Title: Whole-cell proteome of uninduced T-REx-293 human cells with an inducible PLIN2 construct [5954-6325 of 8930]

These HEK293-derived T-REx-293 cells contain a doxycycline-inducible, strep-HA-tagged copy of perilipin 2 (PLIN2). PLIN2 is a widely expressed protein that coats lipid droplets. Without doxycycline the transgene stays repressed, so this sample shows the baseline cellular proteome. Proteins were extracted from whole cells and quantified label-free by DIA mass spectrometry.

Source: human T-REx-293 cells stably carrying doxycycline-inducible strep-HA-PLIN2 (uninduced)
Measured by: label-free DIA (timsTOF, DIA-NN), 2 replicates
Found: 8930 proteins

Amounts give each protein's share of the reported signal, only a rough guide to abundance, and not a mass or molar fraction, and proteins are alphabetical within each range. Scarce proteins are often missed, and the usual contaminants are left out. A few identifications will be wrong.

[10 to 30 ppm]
ACD
ACSF2
ADAT1
ADIPOR1
AFF2
AGGF1
AGRN
ALG12
ALG13
ALKBH3
ANKH
ANKRD11
ANKRD13A
ANKRD26
APTX
ARB2A
ARFGEF3
ARHGAP29
ARHGEF18
ARHGEF6
ARL5A
ARSA
ASNSD1
ATF6
ATG101
ATP7A
ATP9A
AZI2
BBS1
BCL2L12
BECN1
BLOC1S4
BLTP3B
BOD1
BOLA3
BPHL
BRD9
C18orf21
C18orf32
C1GALT1
C2orf69
C3
CACNA2D2
CAMK1D
CARMIL2
CASKIN2
CBARP
CBX4
CCDC106
CCDC186
CCDC28B
CCPG1
CD320
CD59
CDC42EP1
CDK13
CDK5RAP2
CEBPA
CENPS
CEP120
CEP170B
CEP20
CEP72
CEP76
CEP97
CFAP97
CHD2
CHFR
CHKA
CHMP4C
CIBAR1
CINP
CLCN3
CLDND1
CLN3
CLN8
CMTM3
COBL
CPNE2
CRADD
CROT
CRY2
CSGALNACT2
CYP4X1
DAB2
DAPK3
DCAF4
DCAF5
DEF6
DENND4C
DEPDC1B
DGLUCY
DHRS13
DHRS3
DHX35
DIAPH2
DIPK1B
DNAJB2
DNAJC6
DNTTIP1
DOCK5
DONSON
DPH7
DSCAML1
DUSP11
DYM
DYNC2LI1
EGFR
EHBP1
ELP4
ELP5
ERCC6
ESCO2
ETNK1
EVPL
EXOC6B
EXTL3
FAAP24
FADD
FADS1
FAM168A
FAM234A
FAM89A
FAS
FBXL19
FBXO11
FBXO46
FDX2
FERMT3
FHIP1B
FHL2
FIGNL1
FIRRM
FKBP7
FMN2
FNDC3B
FOXJ3
FOXO1
GALK2
GALNT14
GEN1
GNPDA2
GOLGA1
GOLGA6L22
GORASP1
GPATCH2
GPRASP2
GRB7
GSTA4
GTF2A1
HDAC7
HERC4
HEXIM2
HMBOX1
HOXA5
HOXC13
HOXD13
HPSE
ICAM5
ICE2
IFNGR1
IFT22
IL17RA
IMPACT
INO80C
IP6K1
IQGAP3
JAM3
KANSL2
KAT14
KAT2B
KBTBD7
KEAP1
KIF13B
KLHL12
KRAS
LAMA2
LDLRAP1
LLGL2
LRIG3
LRRC20
LRRC8E
LSM10
LYSMD2
MAP4K3
MAPKAP1
MAPKAPK3
MARCHF6
MARCHF7
MARK1
MB21D2
MED13
MED28
MET
MICB
MIEF1
MIEF2
MKNK1
MLLT11
MNX1
MTFR2
MTM1
MTMR10
MYO19
MYO9B
N4BP1
N4BP2L2
NAAA
NAPRT
NCOA2
NDRG4
NDUFAB1
NEURL4
NFX1
NKIRAS1
NMNAT1
NPRL3
NUFIP1
OBI1
OMA1
ORC1
ORMDL3
OSBPL7
OSTC
OTUD3
PACC1
PACS1
PARP2
PATJ
PDP1
PDP2
PER3
PFKFB2
PLCH1
PLEKHG3
PLEKHH3
PNPLA8
PODXL2
POFUT2
POGK
POM121
PRKCH
PRR11
PSD3
PSMC3IP
PTOV1
PTPRA
PTS
PUSL1
QPRT
QSOX1
RAB27A
RABGAP1L
RADX
RALBP1
RBM23
RBP1
RBSN
RC3H1
RC3H2
RCCD1
RIPK1
RIPOR1
RNF10
RNF121
RNF123
RNF187
ROR2
RPL36AL
RUNX3
RUSC1
S100A4
SALL2
SDHAF2
SEC14L4
SENP8
SEPHS2
SEPTIN10
SERF1A
SERGEF
SEZ6L2
SH2B1
SH3RF1
SIKE1
SIRPA
SLC23A2
SLC25A32
SLC26A2
SLC6A8
SMDT1
SNX11
SNX15
SORBS1
SOS1
SP3
SPA17
SPINT2
SQLE
SREBF2
SS18
SSH1
SSX2IP
STAMBPL1
STAT5B
STEAP2
STMN3
SYVN1
TAF1B
TANC2
TAOK3
TBC1D22A
TBC1D7
TCF12
TCF4
TENT4A
TESC
TFAP2A
TIAM1
TLE1
TMEM161A
TMEM67
TMEM69
TMSB4X
TOM1L2
TOPORS
TPRN
TRAF6
TRAPPC12
TRIM4
TRPS1
TSC22D4
TTC33
TTLL4
TUFT1
UBE2E2
UBL5
UNK
URM1
USP20
USP3
WDCP
WDR35
WDR37
WDR47
WDR54
WDSUB1
WIPI2
XYLT2
ZBED1
ZBTB17
ZBTB21
ZC2HC1A
ZCCHC4
ZDHHC13
ZFPL1
ZFX
ZKSCAN8
ZNF217
ZNF275
ZNF277
ZNF330
ZNF48
ZNF483
ZNF507
ZNF536
ZNF574
ZNF576
ZNF706
ZNHIT1
ZNRF2
ZSCAN25
ZYG11B